# Phytanic acid

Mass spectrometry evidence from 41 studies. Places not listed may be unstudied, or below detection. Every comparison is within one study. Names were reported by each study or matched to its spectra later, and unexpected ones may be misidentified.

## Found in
blood plasma (Homo sapiens); 13 studies
feces (Homo sapiens); 5 studies
blood serum (Homo sapiens); 4 studies
feces (microbial community with Homo sapiens); 3 studies
blood (Homo sapiens); 2 studies
cultured cells (Acinetobacter johnsonii); 1 study
cultured cells (Acinetobacter radioresistens); 1 study
blood serum (Bos indicus); 1 study
blood plasma (Bos taurus); 1 study
uterine fluid (Bos taurus); 1 study
head (Drosophila melanogaster); 1 study
keratinocytes (Homo sapiens); 1 study
melanoma cells (Homo sapiens); 1 study
pancreatic cyst fluid (Homo sapiens); 1 study
pluripotent stem cells (Homo sapiens); 1 study
induced neurons (Homo sapiens); 1 study
muscle (Homo sapiens); 1 study
urine (Homo sapiens); 1 study
glioblastoma neurospheres (Mus musculus); 1 study
placenta (Mus musculus); 1 study
rumen fluid (Ovis aries); 1 study
amniotic fluid (Rattus norvegicus); 1 study
feces (Sus scrofa); 1 study
feces (Sus scrofa with Escherichia coli); 1 study
blood plasma (Tamiasciurus hudsonicus); 1 study
stool culture (microbial community); 1 study

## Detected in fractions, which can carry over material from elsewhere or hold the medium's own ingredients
cultured cells, culture medium (Acinetobacter johnsonii); 1 study
cultured cells, culture medium (Acinetobacter radioresistens); 1 study
BeWo cells, culture medium (Homo sapiens); 1 study

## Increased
blood plasma of healthy adult volunteers; day 9 (after antibiotics and bowel purge) vs baseline, on enteral nutrition diet: 4.2x (n=10)
blood plasma of healthy adult volunteers; day 15 (recovery after antibiotics and bowel purge) vs baseline, on enteral nutrition diet: 3.8x (n=10)
blood plasma of healthy adult volunteers; enteral nutrition diet vs omnivore diet, day 5: 4.3x (n=9)
serum of male student race-walking athletes; immediately after race walk vs before race walk: 3.7x (n=19)
stool of healthy adult volunteers; exclusive enteral nutrition diet vs omnivore diet: 8.6x (n=10)
feces of infants and young children; age 2 months vs birth: 6.1x (n=40)
feces of infants and young children; age 6 months vs birth: 7x (n=40)
feces of infants and young children; age 24 months vs birth: 8x (n=40)
uterine fluid of Holstein dairy cows; cows with metritis vs matched cows without metritis, on the day of metritis diagnosis: 2.3x (n=52)

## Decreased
EDTA blood samples from adolescents; 270 min into clamp vs baseline, in controls: 2.2x (n=6)
EDTA blood samples from adolescents; 270 min into clamp vs baseline, in PCOS: 1.9x (n=18)
EDTA blood samples from adolescents; 120 min after oral glucose load vs fasting, in PCOS: 1.7x (n=13)
blood plasma of obese adults vs blood plasma of lean adults without neuropathy; obesity without neuropathy vs lean controls: 1.9x (n=43)
blood plasma of obese adults vs blood plasma of lean adults without neuropathy; obese with neuropathy vs lean controls: 1.7x (n=43)
blood plasma of healthy adult volunteers; vegan diet vs omnivore diet, day 5: 1.6x (n=9)
blood plasma of children with ulcerative colitis; moderate/severe vs mild disease activity at week 0: 1.8x (n=10)
stool of healthy adult volunteers; vegan diet vs omnivore diet: 5.7x (n=8)